== Plasma metabolites in mice carrying WM3311 melanoma xenografts: long-chain triglyceride ketogenic diet versus control diet ==

Mice carrying tumours grown from WM3311, a BRAF/NRAS wild-type human melanoma line, were fed either a control diet or a ketogenic diet made of long-chain triglycerides. The ketogenic diet is high in fat and nearly free of carbohydrate, which pushes the body to burn fat and make ketone bodies. Plasma from cardiac blood was analysed with a targeted kit covering amino acids, amines, bile acids, fatty acids and related metabolites.

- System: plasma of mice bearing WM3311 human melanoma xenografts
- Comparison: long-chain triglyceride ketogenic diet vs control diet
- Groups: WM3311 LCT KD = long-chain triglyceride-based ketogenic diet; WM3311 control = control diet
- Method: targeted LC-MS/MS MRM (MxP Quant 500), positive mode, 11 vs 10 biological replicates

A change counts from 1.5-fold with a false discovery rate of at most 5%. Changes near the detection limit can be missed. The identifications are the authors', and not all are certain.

Of 75 compounds tested, 10 were higher and 7 lower in “WM3311 LCT KD” than in “WM3311 control”.

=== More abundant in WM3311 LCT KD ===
{"name": "3-Aminobutyric acid", "fold": "38x", "consistent replicates": "11/11"}
{"name": "Taurochenodeoxycholic acid", "fold": "7.7x", "consistent replicates": "10/11"}
{"name": "Taurocholic acid", "fold": "5.4x", "consistent replicates": "9/11"}
{"name": "Tauromuricholic acid", "fold": "5.1x", "consistent replicates": "9/11"}
{"name": "Deoxycholic acid", "fold": "3.9x", "consistent replicates": "10/11"}
{"name": "Tetradecanedioic acid", "fold": "2.7x", "consistent replicates": "10/11"}
{"name": "EPA", "fold": "2.1x", "consistent replicates": "11/11"}
{"name": "3-Indolepropionic acid", "fold": "2x", "consistent replicates": "11/11"}
{"name": "Betaine", "fold": "1.8x", "consistent replicates": "10/11"}
{"name": "DHA", "fold": "1.5x", "consistent replicates": "10/11"}

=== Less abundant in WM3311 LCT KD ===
{"compound": "Phenylacetylglycine", "fold": "3x", "consistent replicates": "9/11"}
{"compound": "Homoarginine", "fold": "2.2x", "consistent replicates": "11/11"}
{"compound": "p-Cresol sulfate", "fold": "1.9x", "consistent replicates": "9/11"}
{"compound": "Valine", "fold": "1.9x", "consistent replicates": "11/11"}
{"compound": "2-Aminoadipic acid", "fold": "1.6x", "consistent replicates": "11/11"}
{"compound": "Lysine", "fold": "1.6x", "consistent replicates": "11/11"}
{"compound": "Isoleucine", "fold": "1.5x", "consistent replicates": "11/11"}

Plasma 3-aminobutyric acid rises about 38-fold on the diet, and taurine-conjugated bile acids and deoxycholic acid also rise, as expected with heavy fat intake. The branched-chain amino acids valine and isoleucine are lower, along with lysine and 2-aminoadipic acid, a lysine breakdown product. The drop in phenylacetylglycine and p-cresol sulfate, both made with the help of gut bacteria, may reflect a different diet composition rather than ketosis itself.